# Equus caballus DNAJC3 – DnaJ (Hsp40) homolog, subfamily C, member 3

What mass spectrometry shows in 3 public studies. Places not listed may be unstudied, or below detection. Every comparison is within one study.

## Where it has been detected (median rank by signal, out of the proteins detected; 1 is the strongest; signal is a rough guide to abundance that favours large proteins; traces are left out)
myofibroblasts | no. 1100 of 3200 (1 study)
left ventricle | no. 2100 of 4500 (1 study)
right atrium | no. 2400 of 4800 (1 study)
left atrium | no. 2300 of 4500 (1 study)
right ventricle | no. 2400 of 4600 (1 study)
superficial digital flexor tendon | no. 3100 of 4600 (1 study)